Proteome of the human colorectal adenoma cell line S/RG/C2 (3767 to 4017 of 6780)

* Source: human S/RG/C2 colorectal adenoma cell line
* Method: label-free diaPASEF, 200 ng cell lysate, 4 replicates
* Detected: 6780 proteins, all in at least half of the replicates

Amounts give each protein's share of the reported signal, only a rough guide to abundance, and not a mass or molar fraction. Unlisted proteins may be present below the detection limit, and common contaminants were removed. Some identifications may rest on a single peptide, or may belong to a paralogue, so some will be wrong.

* CTBS (Di-N-acetylchitobiase) [Q01459] — 26 ppm
* EML2 (Echinoderm microtubule-associated protein-like 2) [O95834] — 26 ppm
* CYTH1 (Cytohesin-1) [Q15438] — 26 ppm
* UBR4 (E3 ubiquitin-protein ligase UBR4) [Q5T4S7] — 26 ppm
* AP1AR (AP-1 complex-associated regulatory protein) [Q63HQ0] — 26 ppm
* RAPH1 (Ras-associated and pleckstrin homology domains-containing protein 1) [Q70E73] — 26 ppm
* DMTN (Dematin) [Q08495] — 26 ppm
* ZFAND2B (AN1-type zinc finger protein 2B) [Q8WV99] — 26 ppm
* MGRN1 (E3 ubiquitin-protein ligase MGRN1) [O60291] — 26 ppm
* PPDPF (Pancreatic progenitor cell differentiation and proliferation factor) [Q9H3Y8] — 26 ppm
* TNIK (TRAF2 and NCK-interacting protein kinase) [Q9UKE5] — 26 ppm
* NSUN4 (5-cytosine rRNA methyltransferase NSUN4) [Q96CB9] — 26 ppm
* SMC2 (Structural maintenance of chromosomes protein 2) [O95347] — 26 ppm
* CCDC117 (Coiled-coil domain-containing protein 117) [Q8IWD4] — 26 ppm
* NES (Nestin) [P48681] — 26 ppm
* FAM114A1 (Protein NOXP20) [Q8IWE2] — 26 ppm
* MACROD2 (ADP-ribose glycohydrolase MACROD2) [A1Z1Q3] — 26 ppm
* EPHX2 (Bifunctional epoxide hydrolase 2) [P34913] — 26 ppm
* MRM1 (rRNA methyltransferase 1, mitochondrial) [Q6IN84] — 26 ppm
* RPIA (Ribose-5-phosphate isomerase) [P49247] — 26 ppm
* PHYKPL (5-phosphohydroxy-L-lysine phospho-lyase) [Q8IUZ5] — 26 ppm
* RAE1 (mRNA export factor RAE1) [P78406] — 26 ppm
* CEP131 (Centrosomal protein of 131 kDa) [Q9UPN4] — 26 ppm
* SNX16 (Sorting nexin-16) [P57768] — 26 ppm
* ESAM (Endothelial cell-selective adhesion molecule) [Q96AP7] — 26 ppm
* WASHC3 (WASH complex subunit 3) [Q9Y3C0] — 26 ppm
* CHPT1 (Cholinephosphotransferase 1) [Q8WUD6] — 26 ppm
* FAM76B (Protein FAM76B) [Q5HYJ3] — 26 ppm
* SLC39A6 (Zinc transporter ZIP6) [Q13433] — 26 ppm
* FAM118B (Protein FAM118B) [Q9BPY3] — 26 ppm
* PDS5A (Sister chromatid cohesion protein PDS5 homolog A) [Q29RF7] — 26 ppm
* GATD1 (Glutamine amidotransferase-like class 1 domain-containing protein 1) [Q8NB37] — 26 ppm
* PHF14 (PHD finger protein 14) [O94880] — 26 ppm
* ALAD (Delta-aminolevulinic acid dehydratase) [P13716] — 26 ppm
* ALG1 (Chitobiosyldiphosphodolichol beta-mannosyltransferase) [Q9BT22] — 26 ppm
* MYO19 (Unconventional myosin-XIX) [Q96H55] — 26 ppm
* SUCO (SUN domain-containing ossification factor) [Q9UBS9] — 26 ppm
* PPP1R13L (RelA-associated inhibitor) [Q8WUF5] — 26 ppm
* LCP2 (Lymphocyte cytosolic protein 2) [Q13094] — 26 ppm
* ADO (2-aminoethanethiol dioxygenase) [Q96SZ5] — 26 ppm
* SLC51B (Organic solute transporter subunit beta) [Q86UW2] — 26 ppm
* NUDT16L1 (Tudor-interacting repair regulator protein) [Q9BRJ7] — 26 ppm
* CCDC126 (Coiled-coil domain-containing protein 126) [Q96EE4] — 26 ppm
* ENOPH1 (Enolase-phosphatase E1) [Q9UHY7] — 26 ppm
* PLEKHG3 (Pleckstrin homology domain-containing family G member 3) [A1L390] — 26 ppm
* GCNT1 (Beta-1,3-galactosyl-O-glycosyl-glycoprotein beta-1,6-N-acetylglucosaminyltransferase) [Q02742] — 26 ppm
* CKAP5 (Cytoskeleton-associated protein 5) [Q14008] — 26 ppm
* PPP1R14B (Protein phosphatase 1 regulatory subunit 14B) [Q96C90] — 26 ppm
* MCTS1 (Malignant T-cell-amplified sequence 1) [Q9ULC4] — 26 ppm
* WARS1 (Tryptophan--tRNA ligase, cytoplasmic) [P23381] — 26 ppm
* UBE4A (Ubiquitin conjugation factor E4 A) [Q14139] — 26 ppm
* SPNS1 (Protein spinster homolog 1) [Q9H2V7] — 26 ppm
* TRAK1 (Trafficking kinesin-binding protein 1) [Q9UPV9] — 26 ppm
* GNAI2 (Guanine nucleotide-binding protein G(i) subunit alpha-2) [P04899] — 26 ppm
* TNS4 (Tensin-4) [Q8IZW8] — 26 ppm
* ATP6V1B2 (V-type proton ATPase subunit B, brain isoform) [P21281] — 25 ppm
* DSN1 (Kinetochore-associated protein DSN1 homolog) [Q9H410] — 25 ppm
* EFR3A (Protein EFR3 homolog A) [Q14156] — 25 ppm
* RECQL (ATP-dependent DNA helicase Q1) [P46063] — 25 ppm
* RDM1 (RAD52 motif-containing protein 1) [Q8NG50] — 25 ppm
* NDUFAF7 (Protein arginine methyltransferase NDUFAF7, mitochondrial) [Q7L592] — 25 ppm
* ARFRP1 (ADP-ribosylation factor-related protein 1) [Q13795] — 25 ppm
* AP3M1 (AP-3 complex subunit mu-1) [Q9Y2T2] — 25 ppm
* AHCYL2 (Adenosylhomocysteinase 3) [Q96HN2] — 25 ppm
* MRTFB (Myocardin-related transcription factor B) [Q9ULH7] — 25 ppm
* NBEAL2 (Neurobeachin-like protein 2) [Q6ZNJ1] — 25 ppm
* FAM169A (Soluble lamin-associated protein of 75 kDa) [Q9Y6X4] — 25 ppm
* GSPT2 (Eukaryotic peptide chain release factor GTP-binding subunit ERF3B) [Q8IYD1] — 25 ppm
* MFSD4B (Sodium-dependent glucose transporter 1) [Q5TF39] — 25 ppm
* TRIM3 (Tripartite motif-containing protein 3) [O75382] — 25 ppm
* ARFGEF2 (Brefeldin A-inhibited guanine nucleotide-exchange protein 2) [Q9Y6D5] — 25 ppm
* STAT3 (Signal transducer and activator of transcription 3) [P40763] — 25 ppm
* IGF1R (Insulin-like growth factor 1 receptor) [P08069] — 25 ppm
* SNX6 (Sorting nexin-6) [Q9UNH7] — 25 ppm
* ERGIC2 (Endoplasmic reticulum-Golgi intermediate compartment protein 2) [Q96RQ1] — 25 ppm
* CLRN3 (Clarin-3) [Q8NCR9] — 25 ppm
* TLE1 (Transducin-like enhancer protein 1) [Q04724] — 25 ppm
* PABIR1 (PPP2R1A-PPP2R2A-interacting phosphatase regulator 1) [Q96E09] — 25 ppm
* TGFBR2 (TGF-beta receptor type-2) [P37173] — 25 ppm
* SMG7 (Nonsense-mediated mRNA decay factor SMG7) [Q92540] — 25 ppm
* LRBA (Lipopolysaccharide-responsive and beige-like anchor protein) [P50851] — 25 ppm
* DBR1 (Lariat debranching enzyme) [Q9UK59] — 25 ppm
* LSM2 (U6 snRNA-associated Sm-like protein LSm2) [Q9Y333] — 25 ppm
* XIAP (E3 ubiquitin-protein ligase XIAP) [P98170] — 25 ppm
* UBE2Q1 (Ubiquitin-conjugating enzyme E2 Q1) [Q7Z7E8] — 25 ppm
* DPF3 (Zinc finger protein DPF3) [Q92784] — 25 ppm
* FAM3D (Protein FAM3D) [Q96BQ1] — 25 ppm
* MBIP (MAP3K12-binding inhibitory protein 1) [Q9NS73] — 25 ppm
* TPX2 (Targeting protein for Xklp2) [Q9ULW0] — 25 ppm
* NAALADL2 (Inactive N-acetylated-alpha-linked acidic dipeptidase-like protein 2) [Q58DX5] — 25 ppm
* FOXP1 (Forkhead box protein P1) [Q9H334] — 25 ppm
* FAM83E (Protein FAM83E) [Q2M2I3] — 25 ppm
* MLF2 (Myeloid leukemia factor 2) [Q15773] — 25 ppm
* LRCH1 (Leucine-rich repeat and calponin homology domain-containing protein 1) [Q9Y2L9] — 25 ppm
* CASP7 (Caspase-7) [P55210] — 25 ppm
* SPG21 (Maspardin) [Q9NZD8] — 25 ppm
* MTFMT (Methionyl-tRNA formyltransferase, mitochondrial) [Q96DP5] — 25 ppm
* SLC37A1 (Glucose-6-phosphate exchanger SLC37A1) [P57057] — 25 ppm
* MRTO4 (mRNA turnover protein 4 homolog) [Q9UKD2] — 25 ppm
* CRACDL (CRACD-like protein) [Q6NV74] — 25 ppm
* ZNF446 (Zinc finger protein 446) [Q9NWS9] — 25 ppm
* ACOX3 (Peroxisomal acyl-coenzyme A oxidase 3) [O15254] — 25 ppm
* CHMP6 (Charged multivesicular body protein 6) [Q96FZ7] — 25 ppm
* THEM4 (Acyl-coenzyme A thioesterase THEM4) [Q5T1C6] — 25 ppm
* UBL7 (Ubiquitin-like protein 7) [Q96S82] — 25 ppm
* TRIM21 (E3 ubiquitin-protein ligase TRIM21) [P19474] — 25 ppm
* PADI2 (Protein-arginine deiminase type-2) [Q9Y2J8] — 25 ppm
* NBN (Nibrin) [O60934] — 25 ppm
* RWDD1 (RWD domain-containing protein 1) [Q9H446] — 25 ppm
* PLEKHF1 (Pleckstrin homology domain-containing family F member 1) [Q96S99] — 25 ppm
* PIK3C2A (Phosphatidylinositol 4-phosphate 3-kinase C2 domain-containing subunit alpha) [O00443] — 25 ppm
* MCM5 (DNA replication licensing factor MCM5) [P33992] — 25 ppm
* CNOT1 (CCR4-NOT transcription complex subunit 1) [A5YKK6] — 25 ppm
* FAM50A (Protein FAM50A) [Q14320] — 25 ppm
* TOMM6 (Mitochondrial import receptor subunit TOM6 homolog) [Q96B49] — 25 ppm
* SMIM8 (Small integral membrane protein 8) [Q96KF7] — 25 ppm
* DTNBP1 (Dysbindin) [Q96EV8] — 25 ppm
* STK11IP (Serine/threonine-protein kinase 11-interacting protein) [Q8N1F8] — 25 ppm
* PTPN11 (Tyrosine-protein phosphatase non-receptor type 11) [Q06124] — 25 ppm
* MAPRE2 (Microtubule-associated protein RP/EB family member 2) [Q15555] — 25 ppm
* COQ4 (Ubiquinone biosynthesis protein COQ4 homolog, mitochondrial) [Q9Y3A0] — 25 ppm
* DMAC2 (Distal membrane-arm assembly complex protein 2) [Q9NW81] — 25 ppm
* CROT (Peroxisomal carnitine O-octanoyltransferase) [Q9UKG9] — 25 ppm
* TMEM11 (Transmembrane protein 11, mitochondrial) [P17152] — 25 ppm
* NMNAT1 (Nicotinamide/nicotinic acid mononucleotide adenylyltransferase 1) [Q9HAN9] — 25 ppm
* SERPINF1 (Pigment epithelium-derived factor) [P36955] — 25 ppm
* SS18L1 (Calcium-responsive transactivator) [O75177] — 25 ppm
* LRRK1 (Leucine-rich repeat serine/threonine-protein kinase 1) [Q38SD2] — 25 ppm
* TAF12 (Transcription initiation factor TFIID subunit 12) [Q16514] — 25 ppm
* CDC5L (Cell division cycle 5-like protein) [Q99459] — 25 ppm
* MYO7B (Unconventional myosin-VIIb) [Q6PIF6] — 25 ppm
* TPPP3 (Tubulin polymerization-promoting protein family member 3) [Q9BW30] — 25 ppm
* USP14 (Ubiquitin carboxyl-terminal hydrolase 14) [P54578] — 25 ppm
* RABEP1 (Rab GTPase-binding effector protein 1) [Q15276] — 25 ppm
* RPUSD2 (Pseudouridylate synthase RPUSD2) [Q8IZ73] — 25 ppm
* CTBP2 (C-terminal-binding protein 2) [P56545] — 25 ppm
* BUD13 (BUD13 homolog) [Q9BRD0] — 25 ppm
* PIN1 (Peptidyl-prolyl cis-trans isomerase NIMA-interacting 1) [Q13526] — 25 ppm
* ATP11B (Phospholipid-transporting ATPase IF) [Q9Y2G3] — 24 ppm
* TMEM214 (Transmembrane protein 214) [Q6NUQ4] — 24 ppm
* MXRA7 (Matrix-remodeling-associated protein 7) [P84157] — 24 ppm
* CLPB (Mitochondrial disaggregase) [Q9H078] — 24 ppm
* LIG1 (DNA ligase 1) [P18858] — 24 ppm
* MYO10 (Unconventional myosin-X) [Q9HD67] — 24 ppm
* EHMT2 (Histone-lysine N-methyltransferase EHMT2) [Q96KQ7] — 24 ppm
* DCP1B (mRNA-decapping enzyme 1B) [Q8IZD4] — 24 ppm
* COG4 (Conserved oligomeric Golgi complex subunit 4) [Q9H9E3] — 24 ppm
* PITHD1 (PITH domain-containing protein 1) [Q9GZP4] — 24 ppm
* PPP6R1 (Serine/threonine-protein phosphatase 6 regulatory subunit 1) [Q9UPN7] — 24 ppm
* DCUN1D3 (DCN1-like protein 3) [Q8IWE4] — 24 ppm
* PCNX3 (Pecanex-like protein 3) [Q9H6A9] — 24 ppm
* NKIRAS2 (NF-kappa-B inhibitor-interacting Ras-like protein 2) [Q9NYR9] — 24 ppm
* DNAJC11 (DnaJ homolog subfamily C member 11) [Q9NVH1] — 24 ppm
* FAM83B (Protein FAM83B) [Q5T0W9] — 24 ppm
* CCDC32 (Coiled-coil domain-containing protein 32) [Q9BV29] — 24 ppm
* CSNK2A2 (Casein kinase II subunit alpha') [P19784] — 24 ppm
* B3GNT8 (UDP-GlcNAc:betaGal beta-1,3-N-acetylglucosaminyltransferase 8) [Q7Z7M8] — 24 ppm
* BTN2A1 (Butyrophilin subfamily 2 member A1) [Q7KYR7] — 24 ppm
* PRG4 (Proteoglycan 4) [E9PLR3] — 24 ppm
* ALDH16A1 (Aldehyde dehydrogenase family 16 member A1) [Q8IZ83] — 24 ppm
* ITGA9 (Integrin alpha-9) [Q13797] — 24 ppm
* SAP30L (Histone deacetylase complex subunit SAP30L) [Q9HAJ7] — 24 ppm
* TBC1D10B (TBC1 domain family member 10B) [Q4KMP7] — 24 ppm
* BIRC5 (Baculoviral IAP repeat-containing protein 5) [O15392] — 24 ppm
* TIMELESS (Protein timeless homolog) [Q9UNS1] — 24 ppm
* SIN3A (Paired amphipathic helix protein Sin3a) [Q96ST3] — 24 ppm
* CEP55 (Centrosomal protein of 55 kDa) [Q53EZ4] — 24 ppm
* WEE1 (Wee1-like protein kinase) [P30291] — 24 ppm
* RPL26L1 (Ribosomal protein uL24-like) [Q9UNX3] — 24 ppm
* GPX4 (Phospholipid hydroperoxide glutathione peroxidase GPX4) [P36969] — 24 ppm
* SAMD1 (Sterile alpha motif domain-containing protein 1) [Q6SPF0] — 24 ppm
* SPRYD4 (SPRY domain-containing protein 4) [Q8WW59] — 24 ppm
* EARS2 (Nondiscriminating glutamyl-tRNA synthetase EARS2, mitochondrial) [Q5JPH6] — 24 ppm
* NAA15 (N-alpha-acetyltransferase 15, NatA auxiliary subunit) [Q9BXJ9] — 24 ppm
* BABAM2 (BRISC and BRCA1-A complex member 2) [Q9NXR7] — 24 ppm
* PLXNB1 (Plexin-B1) [O43157] — 24 ppm
* WRNIP1 (ATPase WRNIP1) [Q96S55] — 24 ppm
* NUP88 (Nuclear pore complex protein Nup88) [Q99567] — 24 ppm
* PKP4 (Plakophilin-4) [Q99569] — 24 ppm
* EVPL (Envoplakin) [Q92817] — 24 ppm
* CDIPT (CDP-diacylglycerol--inositol 3-phosphatidyltransferase) [O14735] — 24 ppm
* EDAR (Tumor necrosis factor receptor superfamily member EDAR) [Q9UNE0] — 24 ppm
* PTPN6 (Tyrosine-protein phosphatase non-receptor type 6) [P29350] — 24 ppm
* VTI1B (Vesicle transport through interaction with t-SNAREs homolog 1B) [Q9UEU0] — 24 ppm
* PRKAR1A (cAMP-dependent protein kinase type I-alpha regulatory subunit) [P10644] — 24 ppm
* SLC33A1 (Acetyl-coenzyme A transporter 1) [O00400] — 24 ppm
* SMC3 (Structural maintenance of chromosomes protein 3) [Q9UQE7] — 24 ppm
* SULT1A3/SULT1A4 (Sulfotransferase 1A3) [P0DMM9] — 24 ppm
* XPNPEP2 (Xaa-Pro aminopeptidase 2) [O43895] — 24 ppm
* ROBO1 (Roundabout homolog 1) [Q9Y6N7] — 24 ppm
* ECPAS (Proteasome adapter and scaffold protein ECM29) [Q5VYK3] — 24 ppm
* AMOT (Angiomotin) [Q4VCS5] — 24 ppm
* RBX1 (E3 ubiquitin-protein ligase RBX1) [P62877] — 24 ppm
* MRPL10 (Large ribosomal subunit protein uL10m) [Q7Z7H8] — 24 ppm
* DOCK9 (Dedicator of cytokinesis protein 9) [Q9BZ29] — 24 ppm
* GLYR1 (Cytokine-like nuclear factor N-PAC) [Q49A26] — 24 ppm
* RIPK3 (Receptor-interacting serine/threonine-protein kinase 3) [Q9Y572] — 24 ppm
* DDX46 (Probable ATP-dependent RNA helicase DDX46) [Q7L014] — 24 ppm
* BAG4 (BAG family molecular chaperone regulator 4) [O95429] — 24 ppm
* PIH1D1 (PIH1 domain-containing protein 1) [Q9NWS0] — 24 ppm
* SUPT16H (FACT complex subunit SPT16) [Q9Y5B9] — 24 ppm
* SMC1A (Structural maintenance of chromosomes protein 1A) [Q14683] — 24 ppm
* PHRF1 (PHD and RING finger domain-containing protein 1) [Q9P1Y6] — 24 ppm
* GMNN (Geminin) [O75496] — 24 ppm
* CDK5 (Cyclin-dependent kinase 5) [Q00535] — 24 ppm
* ANTXR2 (Anthrax toxin receptor 2) [P58335] — 24 ppm
* CCT6B (T-complex protein 1 subunit zeta-2) [Q92526] — 24 ppm
* CLPTM1 (Putative lipid scramblase CLPTM1) [O96005] — 24 ppm
* ZHX3 (Zinc fingers and homeoboxes protein 3) [Q9H4I2] — 24 ppm
* PFN3 (Profilin-3) [P60673] — 24 ppm
* TXNIP (Thioredoxin-interacting protein) [Q9H3M7] — 24 ppm
* MAPKAPK3 (MAP kinase-activated protein kinase 3) [Q16644] — 24 ppm
* INO80C (INO80 complex subunit C) [Q6PI98] — 23 ppm
* VMAC (Vimentin-type intermediate filament-associated coiled-coil protein) [Q2NL98] — 23 ppm
* RAB3GAP1 (Rab3 GTPase-activating protein catalytic subunit) [Q15042] — 23 ppm
* BUD31 (Protein BUD31 homolog) [P41223] — 23 ppm
* PLEKHA7 (Pleckstrin homology domain-containing family A member 7) [Q6IQ23] — 23 ppm
* SELENOK (Selenoprotein K) [Q9Y6D0] — 23 ppm
* HDDC3 (Guanosine-3',5'-bis(diphosphate) 3'-pyrophosphohydrolase MESH1) [Q8N4P3] — 23 ppm
* SLC18B1 (MFS-type transporter SLC18B1) [Q6NT16] — 23 ppm
* ANKRD11 (Ankyrin repeat domain-containing protein 11) [Q6UB99] — 23 ppm
* NUDT2 (Bis(5'-nucleosyl)-tetraphosphatase [asymmetrical]) [P50583] — 23 ppm
* SURF1 (Surfeit locus protein 1) [Q15526] — 23 ppm
* IGSF3 (Immunoglobulin superfamily member 3) [O75054] — 23 ppm
* UNC119B (Protein unc-119 homolog B) [A6NIH7] — 23 ppm
* POLE4 (DNA polymerase epsilon subunit 4) [Q9NR33] — 23 ppm
* RNF149 (E3 ubiquitin-protein ligase RNF149) [Q8NC42] — 23 ppm
* GAB1 (GRB2-associated-binding protein 1) [Q13480] — 23 ppm
* AGL (Glycogen debranching enzyme) [P35573] — 23 ppm
* CNOT4 (CCR4-NOT transcription complex subunit 4) [O95628] — 23 ppm
* HAUS8 (HAUS augmin-like complex subunit 8) [Q9BT25] — 23 ppm
* SSU72 (RNA polymerase II subunit A C-terminal domain phosphatase SSU72) [Q9NP77] — 23 ppm
* SERPINB7 (Serpin B7) [O75635] — 23 ppm
* YY1 (Transcriptional repressor protein YY1) [P25490] — 23 ppm
* SIGMAR1 (Sigma non-opioid intracellular receptor 1) [Q99720] — 23 ppm
* NFKBIA (NF-kappa-B inhibitor alpha) [P25963] — 23 ppm
* DDX47 (Probable ATP-dependent RNA helicase DDX47) [Q9H0S4] — 23 ppm
* ZNF598 (E3 ubiquitin-protein ligase ZNF598) [Q86UK7] — 23 ppm
* HAUS1 (HAUS augmin-like complex subunit 1) [Q96CS2] — 23 ppm
* CUL3 (Cullin-3) [Q13618] — 23 ppm
* PCSK7 (Proprotein convertase subtilisin/kexin type 7) [Q16549] — 23 ppm
* CTDSPL2 (CTD small phosphatase-like protein 2) [Q05D32] — 23 ppm
* AK6 (Adenylate kinase isoenzyme 6) [Q9Y3D8] — 23 ppm
* FAF1 (FAS-associated factor 1) [Q9UNN5] — 23 ppm
* ACSL1 (Long-chain-fatty-acid--CoA ligase 1) [P33121] — 23 ppm
* CCDC25 (Coiled-coil domain-containing protein 25) [Q86WR0] — 23 ppm
* ATP6V1E1 (V-type proton ATPase subunit E 1) [P36543] — 23 ppm
* MT-ND3 (NADH-ubiquinone oxidoreductase chain 3) [P03897] — 23 ppm
* PROCR (Endothelial protein C receptor) [Q9UNN8] — 23 ppm
* EMC7 (Endoplasmic reticulum membrane protein complex subunit 7) [Q9NPA0] — 23 ppm
* MAGED2 (Melanoma-associated antigen D2) [Q9UNF1] — 23 ppm